Sorting nexin-29 (SNX29), Homo sapiens

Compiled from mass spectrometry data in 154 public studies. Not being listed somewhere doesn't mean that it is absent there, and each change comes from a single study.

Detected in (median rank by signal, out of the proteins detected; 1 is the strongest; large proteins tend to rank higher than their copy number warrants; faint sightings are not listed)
- HGEK-16 gingival keratinocytes (Homo sapiens with Aggregatibacter aphrophilus with Aggregatibacter actinomycetemcomitans)  #630 of 3300 (1 study)
- HGEK-16 gingival keratinocytes (Homo sapiens with Aggregatibacter aphrophilus)  #690 of 3300 (1 study)
- HGEK-16 gingival keratinocytes  #720 of 3100 (1 study)
- anus  #680 of 2600 (1 study)
- HGEK-16 gingival keratinocytes (Homo sapiens with Aggregatibacter actinomycetemcomitans)  #790 of 3300 (1 study)
- mesangial cells  #1200 of 6800 (1 study)
- synovial membrane  #1500 of 7000 (1 study)
- gingival fibroblasts (Homo sapiens with Human alphaherpesvirus 1)  #1600 of 5200 (1 study)
- kidney tubulointerstitium  #1900 of 6800 (1 study)
- HFFF-TERT fibroblasts (Homo sapiens with human cytomegalovirus)  #1700 of 5800 (1 study)
- foreskin fibroblasts  #2000 of 7200 (1 study)
- MRC-5 cells  #1800 of 5900 (1 study)
- placenta  #1200 of 2500 (1 study)
- MRC-5 cells (Homo sapiens with Simian adenovirus Y25 with Severe acute respiratory syndrome coronavirus 2)  #1900 of 5900 (1 study)
- renal proximal tubular epithelial cells (Homo sapiens with BK polyomavirus)  #2000 of 6400 (1 study)
- renal proximal tubular epithelial cells  #2000 of 6400 (1 study)
- T2 cells  #2000 of 4700 (1 study)
- fibroblasts (Homo sapiens with Murine respirovirus)  #2500 of 7300 (1 study)
- HFFF-TERT fibroblasts  #2400 of 6900 (2 studies, 1500 to 3200)
- CA1 region of hippocampus  #2200 of 5300 (1 study)
- JJN-3 cells  #2700 of 8400 (1 study)
- fibroblasts  #2500 of 6800 (3 studies, 2200 to 3600)
- HFFF-TERT fibroblasts (Homo sapiens with Vaccinia virus)  #2500 of 6900 (2 studies, 1700 to 3400)
- Burkitt lymphoma tumor  #2100 of 4900 (1 study)
- kidney tubules  #2200 of 5000 (1 study)
- kidney cortex  #2600 of 6200 (1 study)
- MM.1S cells  #2900 of 6900 (4 studies, 2300 to 4600)
- hippocampus  #2500 of 5300 (1 study)
- blood platelets  #2300 of 4100 (1 study)
- hTERT RPE-1 cells  #3000 of 7100 (1 study)
- lung endothelial cells  #3400 of 8500 (1 study)
- peripheral blood mononuclear cells  #2900 of 6100 (2 studies, 2300 to 3600)
- LP-1 cells  #3400 of 8100 (1 study)
- HFFF-TERT fibroblasts (Homo sapiens with Human betaherpesvirus 5)  #3300 of 7800 (1 study)
- skin fibroblasts  #2900 of 5700 (3 studies, 2500 to 2900)
- osteoblasts  #3200 of 7100 (1 study)
- kidney  #2800 of 5200 (2 studies, 2700 to 2900)
- kidney endothelial cells  #3600 of 8500 (1 study)
- breast tumor  #3300 of 6700 (1 study)
- monocyte-derived macrophages  #3100 of 5800 (2 studies, 2800 to 3300)
- dermal fibroblasts  #3100 of 5900 (5 studies, 2200 to 3600)
- aortic endothelial cells  #3800 of 8600 (1 study)
- iPSC-derived macrophages  #3500 of 7200 (2 studies, 3300 to 3600)
- fibroblasts (Homo sapiens with human cytomegalovirus)  #3300 of 6600 (1 study)
- RC-K8 cells  #3600 of 7800 (1 study)
- U2OS cells  #4000 of 9300 (2 studies, 3900 to 4200)
- iPSC-derived microglia  #3400 of 6500 (1 study)
- medulloblastoma  #3800 of 8200 (1 study)
- medulloblastoma tumor  #3800 of 8300 (1 study)
- HMy2.C1R cells  #3700 of 7700 (1 study)
- A-498 cells  #3600 of 7400 (1 study)
- brain endothelial cells  #3900 of 8500 (1 study)
- RPMI 8226 cells  #3000 of 4900 (1 study)
- OCI-Ly1 cells  #3800 of 7900 (1 study)
- OPM-2 cells  #3900 of 8100 (1 study)
- liver endothelial cells  #4000 of 8400 (1 study)
- bone marrow mesenchymal stem cells  #3600 of 7100 (1 study)
- kidney tubular epithelial cells  #4200 of 9200 (1 study)
- cardiac endothelial cells  #4000 of 8400 (1 study)
- Jurkat cells  #4000 of 8400 (2 studies, 3600 to 4400)
- HEK293T cells  #4100 of 8500 (3 studies, 3400 to 5600)
- embryoid bodies  #3800 of 7200 (1 study)
- blood outgrowth endothelial cells  #4100 of 8300 (1 study)
- 1BR3-hTERT cells  #3900 of 7400 (1 study)
- proximal tubular epithelial cells  #3600 of 6400 (1 study)
- SUM159PT cells  #3700 of 6400 (1 study)
- iPSC-derived neural cells  #4200 of 8300 (1 study)
- NCI-H929 cells  #4300 of 8500 (1 study)
- HUVEC  #4300 of 8500 (3 studies, 3500 to 4400)
- pancreatic tumor  #4300 of 8200 (2 studies, 4000 to 4500)
- RKO cells  #3900 of 7000 (1 study)
- iPSC-derived cardiomyocytes  #5000 of 11000 (1 study)
- iPSC-derived neuronal cells  #4200 of 7600 (1 study)
- pancreatic islets  #4100 of 6900 (1 study)
- HT-29 cells  #4700 of 9100 (3 studies, 3600 to 5200)
- pleura  #3700 of 5500 (1 study)
- BJ-5ta cells  #4000 of 6400 (1 study)
- retinal pigment epithelium  #4300 of 7100 (1 study)
- BT-549 cells  #4400 of 7500 (1 study)
- bone marrow plasma cells  #3900 of 5900 (1 study)
- LNCaP cells  #4800 of 8800 (1 study)
- Hs 578T cells  #3800 of 5500 (1 study)
- KBM-7 cells  #4400 of 7500 (1 study)
- induced neurons  #4500 of 7600 (3 studies, 3600 to 5200)
- cultured adipocytes  #4000 of 6000 (1 study)
- NCI-H660 cells  #5000 of 9500 (1 study)
- A549 cells  #5000 of 9300 (3 studies, 4200 to 6400)
- NCI-H1568 cells  #4400 of 7200 (1 study)
- THP-1 macrophages  #4400 of 7100 (1 study)
- induced pluripotent stem cells  #4600 of 7700 (2 studies, 3800 to 5500)
- HEK293 cells  #4700 of 7900 (4 studies, 3800 to 6400)
- cerebral organoids  #4600 of 7700 (2 studies, 4600 to 4700)
- dermal microvascular endothelial cells  #4300 of 6500 (1 study)
- bone marrow mesenchymal stromal cells  #4100 of 5800 (1 study)
- articular chondrocytes  #4600 of 7200 (1 study)
- osteosarcoma cells  #4600 of 7100 (1 study)
- THP-1 macrophages (Homo sapiens with Vaccinia virus)  #4600 of 7200 (1 study)
- giant cell tumor of bone cells  #4600 of 7000 (1 study)
- valve interstitial cells  #4800 of 7600 (1 study)
- K562 cells  #5000 of 8100 (3 studies, 4500 to 5500)
- placenta barrier model  #4600 of 7000 (1 study)
- prefrontal cortex  #5100 of 8500 (1 study)
- mesenchymal stem cells  #4800 of 7500 (1 study)
- white matter  #4600 of 6900 (1 study)
- ARPE-19 cells  #5100 of 8300 (1 study)
- lymphoma cell lines  #5400 of 9100 (1 study)
- NALM-6 cells  #5100 of 8100 (1 study)
- D283 Med cells  #5500 of 9600 (1 study)
- HT-1080 cells  #5300 of 8900 (1 study)
- MCF7 and T47D cells  #4900 of 7400 (1 study)
- endothelial colony forming cells  #5300 of 8300 (1 study)
- microglia  #5000 of 7200 (1 study)
- Merkel cell carcinoma xenograft tumor (Homo sapiens with Mus musculus)  #6200 of 11000 (1 study)
- SH-SY5Y cells  #5900 of 9400 (3 studies, 2600 to 6200)
- BT-20 cells  #5500 of 8100 (1 study)
- A375 cells  #5800 of 9000 (1 study)
- Huh7 cells  #6400 of 11000 (1 study)
- embryonic stem cells  #5900 of 9300 (2 studies, 5600 to 6300)
- PC-3 cells  #5900 of 9000 (1 study)
- HCT116 cells  #6300 of 9900 (2 studies, 6100 to 6500)
- 1321N1 cells  #6600 of 11000 (1 study)
- iPSC-derived dopaminergic neurons  #6100 of 8800 (1 study)
- SK-MEL-28 cells  #6800 of 11000 (1 study)
- MDA-MB-468 cells  #7500 of 11000 (1 study)

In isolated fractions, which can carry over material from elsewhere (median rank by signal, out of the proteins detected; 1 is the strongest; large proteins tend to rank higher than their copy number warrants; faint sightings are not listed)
- fibroblasts, organelles (Homo sapiens with Murine respirovirus)  #1400 of 6700 (1 study)
- fibroblasts, organelles  #1500 of 6700 (1 study)
- fibroblasts, cytosol  #1400 of 6100 (1 study)
- fibroblasts, cytosol (Homo sapiens with Murine respirovirus)  #1400 of 5900 (1 study)

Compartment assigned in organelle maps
- golgi apparatus  liver, SGBS adipocytes
- cytosol, including cytoskeleton  HCC827 cells
- cytosol  SGBS preadipocytes

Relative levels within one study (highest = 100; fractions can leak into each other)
- pleura cancer cell lines 100, kidney cancer cell lines 65, haematopoietic and lymphoid cancer cell lines 62, urinary tract cancer cells 57, down to liver cancer cell lines 37
- foreskin fibroblasts 100, embryoid bodies 35, induced pluripotent stem cells 30
- foreskin fibroblasts 100, embryoid bodies 51, embryonic stem cells 42
- COG-LL-356h cells 100, COG-LL-394h cells 98, COG-LL-355h cells 92, 380 cells 88, down to MOLT-14 cells 30
- stromal vascular fraction 100, white adipose tissue 85, adipocytes 29

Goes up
- human ASC/TERT1 adipose-derived mesenchymal stem cells carrying a control shRNA vector; osteogenic induction for 14 days vs growth medium (day 0), control shRNA cells: 1.5x (n=3)
- human neural stem cells differentiated in culture for 14 days vs human neural stem cells in culture; 14 days of differentiation (PBS) vs undifferentiated: 1.5x (n=3)
- FACS-sorted erythroid cells from in vitro differentiation of human CD34+ hematopoietic stem and progenitor cells; polychromatophilic stage vs late basophilic stage: 3.1x (n=4)
- patient-derived GNS166 glioma stem cells cultured as adherent neural stem cell cultures; 5 µM FRB44 vs untreated: 1.8x (n=4)
- human hiPSC-derived Ngn2-induced neurons vs human hiPSCs; Ngn2-induced neurons (18 days) vs hiPSCs: 2.8x (n=2)
- H9 human embryonic stem cells differentiating into induced neurons by NGN2 induction; day 1 vs day 0 of neuronal differentiation: 1.6x (n=2)
- H9 human embryonic stem cells differentiating into induced neurons by NGN2 induction; day 2 vs day 0 of neuronal differentiation: 2.3x (n=2)
- H9 human embryonic stem cells differentiating into induced neurons by NGN2 induction; day 4 vs day 0 of neuronal differentiation: 2.1x (n=2)
- H9 human embryonic stem cells differentiating into induced neurons by NGN2 induction; day 6 vs day 0 of neuronal differentiation: 2.6x (n=2); this study has 3 more such comparisons
- human iPSC-derived cells carrying doxycycline-inducible NGN2, cultured feeder-free; day 7 of neuronal induction vs undifferentiated iPSCs: 6.5x (n=3)
- human iPSC-derived cells carrying doxycycline-inducible NGN2, cultured feeder-free; day 14 of neuronal induction vs undifferentiated iPSCs: 6.5x (n=3)
- human induced pluripotent stem cells differentiated into keratinocytes in culture; passage 0 vs day 17 of differentiation: 2x (n=5)
- human KOLF2.1J iPSCs differentiated into neurons in culture; day 3 of neuronal differentiation vs undifferentiated iPSCs: 3.7x (n=5)
- human KOLF2.1J iPSCs differentiated into neurons in culture; day 7 of neuronal differentiation vs undifferentiated iPSCs: 3.2x (n=5)
- human KOLF2.1J iPSCs differentiated into neurons in culture; day 10 of neuronal differentiation vs undifferentiated iPSCs: 2.9x (n=5)
- human KOLF2.1J iPSCs differentiated into neurons in culture; day 14 of neuronal differentiation vs undifferentiated iPSCs: 2.9x (n=5)
- human KOLF2.1J iPSCs differentiated into neurons in culture; day 21 of neuronal differentiation vs undifferentiated iPSCs: 2.4x (n=5)
- human K029A melanoma cells; chronic BRAF-inhibitor resistant vs parental, both DMSO-treated: 1.3x (n=3)
- chronically BRAF-inhibitor adapted human K029A melanoma cells; pitavastatin (24 h) vs DMSO, in LacZ-expressing cells: 1.6x (n=3)
- human MDA-MB-231 breast cancer cells; palbociclib (7 days) vs DMSO, in serum-containing medium: 1.5x (n=2)
- human PC3 prostate cancer cells vs human RWPE-1 benign prostate epithelial cells; PC3 prostate cancer cells vs benign RWPE-1 cells, both in MEM: 1.8x (n=3)
- human ReNcell neural stem cells differentiated into neurons; day 3 vs day 0 of neuronal induction, 2D culture: 1.6x (n=2)
- human ReNcell neural stem cells differentiated into neurons; day 8 vs day 0 of neuronal induction, 2D culture: 1.5x (n=2)
- human ReNcell neural stem cells differentiated into neurons; day 3 vs day 0 of neuronal induction, 3D culture: 1.7x (n=2)
- human ReNcell neural stem cells differentiated into neurons; day 8 vs day 0 of neuronal induction, 3D culture: 1.6x (n=2)
- human ReNcell neural stem cells differentiated into neurons; day 18 vs day 0 of neuronal induction, 3D culture: 1.5x (n=2)
- human SH-SY5Y neuroblastoma cells; differentiated vs undifferentiated, wild type: 2.8x (n=3)
- human naive pluripotent stem cells differentiated in 2D culture toward trophectoderm; 2% DMSO vs N2B27 medium without DMSO: 1.9x

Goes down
- primary B cells isolated from human peripheral blood and cultured; EBV infection (2 days) vs uninfected: 1.6x (n=3)
- primary B cells isolated from human peripheral blood and cultured; EBV infection (4 days) vs uninfected: 2.3x (n=3)
- primary B cells isolated from human peripheral blood and cultured; EBV infection (7 days) vs uninfected: 2.5x (n=3)
- primary B cells isolated from human peripheral blood and cultured; EBV infection (14 days) vs uninfected: 2.4x (n=3)
- primary B cells isolated from human peripheral blood and cultured; EBV infection (28 days) vs uninfected: 1.9x (n=3)
- purified blood neutrophil granulocytes from humans; chronic granulomatous disease vs healthy: 2x (n=5)
- FACS-sorted erythroid cells from in vitro differentiation of human CD34+ hematopoietic stem and progenitor cells; orthochromatic stage vs polychromatophilic stage: quantified only in Poly (n=4)
- human embryonic stem cell-derived skeletal muscle myotubes (GENEA016 line) differentiated in culture; testosterone, follistatin and myokine cocktail combined vs untreated: 1.7x (n=3)
- human induced pluripotent stem cells 201B7 vs human dermal fibroblasts HDF1388 in culture; iPSC 201B7 vs parental dermal fibroblasts: 11x (n=3)
- in vitro polarized macrophages derived from blood monocytes of healthy donors; M1 polarization (LPS + IFN-gamma) vs M2 polarization (IL-4 + IL-13): 4.4x (n=3)
- monocyte-derived myeloid cells from healthy human blood donors; CAF-induced MDSC vs immature dendritic cells: 1.9x (n=3)
- human PaTu-8902 pancreatic cancer cells; 5 uM brequinar (7 days) vs DMSO: 1.3x (n=3)
- human PaTu-8988T pancreatic cancer cells; 5 uM brequinar (24 h) vs DMSO: 1.4x (n=3)
- human SEM B-cell acute lymphoblastic leukemia cells carrying an auxin-inducible degron on CTCF; CTCF degradation by IAA (24 h) vs untreated: 1.4x (n=3)
- human SEM B-cell acute lymphoblastic leukemia cells carrying an auxin-inducible degron on CTCF; CTCF degradation by IAA (48 h) vs untreated: 1.5x (n=3)
- in vitro differentiated human SGBS adipocytes; rosiglitazone vs DMSO (4 days): 1.5x (n=4)
- in vitro differentiated human SGBS adipocytes; rosiglitazone vs DMSO (8 days): 1.5x (n=3)
- tissue-engineered human veins; reconditioning with whole blood vs decellularized: 1.5x (n=15)

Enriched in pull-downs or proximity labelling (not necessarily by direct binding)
- streptavidin pull-downs of biotinylated proteins from human Flp-In T-REx 293 cells expressing TurboID fusions; TurboID-TMEM192 vs cytosolic TurboID-NES, both after starvation and replenishment: quantified only in TMEM192 replenished (n=3)
- streptavidin pull-downs of APEX2-biotinylated proteins from human HEK293T cells; endosome APEX2 (2xFYVE) vs cytosolic APEX2 (NES): 2.8x (n=3)
- streptavidin pull-downs of APEX2-biotinylated proteins from human HEK293T cells; late endosome/lysosome APEX2 (LAMTOR1) vs cytosolic APEX2 (NES): 2.7x (n=3)
- anti-AAK1 immunoprecipitates from human hTERT RPE1 cells; anti-AAK1 IP from wild-type vs AAK1 knockout cells: quantified only in wild-type IP (n=4)

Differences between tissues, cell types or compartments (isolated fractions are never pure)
- Homo sapiens; primary adipocytes vs stromal vascular fraction: 3.3x lower (n=7)
- Homo sapiens; fibroblasts vs iPSCs: 2.8x higher (n=3)
- Homo sapiens; foreskin fibroblasts vs H9 embryonic stem cells: 2.3x higher (n=3)

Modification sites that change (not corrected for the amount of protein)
- S248 phosphorylation (Q8TEQ0): human BL-2 Burkitt lymphoma cells; 30 min anti-IgM stimulation vs unstimulated, both with DMSO solvent: 1.7x higher (n=2)
- S268 phosphorylation (Q8TEQ0): washed blood platelets from healthy adult volunteers; CRP-XL (10 µg/ml, 5 min) vs resting: 1.5x higher (n=5)
- S268 phosphorylation (Q8TEQ0): human OVCAR-8 ovarian cancer cells; brigatinib (2.5 µM, 1 h) vs untreated: 2.2x lower (n=3)
- S268 phosphorylation (Q8TEQ0): human OVCAR-8 ovarian cancer cells; brigatinib (2.5 µM, 24 h) vs untreated: 2.5x lower (n=3)
- S344 phosphorylation (Q8TEQ0): human PANC-1 pancreatic carcinoma cells; vvDD-IL2 vaccinia virus infection vs mock: 1.5x lower (n=4)
- S372 phosphorylation (Q8TEQ0): human BT-474 cells; 10% serum (10 min) vs untreated: 1.5x lower (n=4)
- S440 and/or S444 phosphorylation (Q8TEQ0): differentiated human SGBS adipocytes at day 12; 2 µM rosiglitazone vs solvent control: 2.4x higher (n=4)
- S445 phosphorylation (Q8TEQ0): human ML-1 cells; 10% serum (10 min) vs untreated: 190x lower (n=4)
- S639 phosphorylation (Q8TEQ0): human retinal pigment epithelial cells; okadaic acid vs untreated: 2.2x lower (n=3)
- S642 phosphorylation (Q8TEQ0): human retinal pigment epithelial cells; okadaic acid vs untreated: 2x lower (n=3)
- S810 phosphorylation (Q8TEQ0): human RC-K8 lymphoma cell clones; ZNF217 knockout vs wild type: 1.7x higher (n=4)
- S810 phosphorylation (Q8TEQ0): human RPE1 epithelial cells; DYRK1B-SFB overexpression (doxycycline, 36 h) vs DYRK1B control line: 2.2x higher (n=2)
- S810 phosphorylation (Q8TEQ0): human pluripotent stem cells differentiating into cerebral organoids; 8 days vs 0 min of differentiation: 1.3x higher (n=4)
- S810 phosphorylation (Q8TEQ0): human SW837 colorectal cancer cells; MRTX1257 (72 h) vs DMSO: 1.3x lower (n=4)
- T264 phosphorylation (Q8TEQ0): washed blood platelets from healthy adult volunteers; CRP-XL (10 µg/ml, 5 min) vs resting: 17x higher (n=5)
- T641 phosphorylation (Q8TEQ0): human 59M ovarian cancer cells; CT45 siRNA vs control siRNA, untreated: 7.8x higher (n=4)
- T641 phosphorylation (Q8TEQ0): washed blood platelets from healthy adult volunteers; CRP-XL (10 µg/ml, 5 min) vs resting: 1.3x lower (n=5)
- T641 phosphorylation (Q8TEQ0): human retinal pigment epithelial cells; okadaic acid vs untreated: 1.5x lower (n=3)